Title: Sus scrofa FGL2 – Fibrinogen like 2 [F6Q194]

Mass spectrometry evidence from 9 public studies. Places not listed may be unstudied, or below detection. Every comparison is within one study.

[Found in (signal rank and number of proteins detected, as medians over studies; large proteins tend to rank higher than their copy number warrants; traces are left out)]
  cerebrospinal fluid: #280 of 740 (1 study)
  granulosa cells: #650 of 3100 (1 study)
  artery: #850 of 2100 (1 study)
  breast: #1300 of 2200 (1 study)
  right ventricle: #2200 of 5000 (1 study)
  lung: #2300 of 4600 (1 study)
  left atrium: #2500 of 5200 (1 study)
  left ventricle: #2500 of 5000 (1 study)
  lung: #2800 of 6100 (1 study)
  right atrium: #2700 of 5200 (1 study)
  endometrium: #2900 of 5100 (1 study)
  longissimus dorsi muscle: #3400 of 5100 (1 study)

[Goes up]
  blood plasma of female Yorkshire pigs depleted of abundant proteins, 36 h into the experiment | abdominal sepsis with early APRV vs sham laparotomy | 2.6-fold (n=4)